P01071 – Trypsin inhibitor B, Glycine max

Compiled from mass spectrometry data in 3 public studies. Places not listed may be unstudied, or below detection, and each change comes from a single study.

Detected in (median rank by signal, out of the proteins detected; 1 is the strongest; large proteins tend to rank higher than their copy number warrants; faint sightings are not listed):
- tofu	no. 33 of 1300 (1 study)
- alternative protein food	no. 130 of 4300 (1 study)
- seed	no. 260 of 3500 (1 study)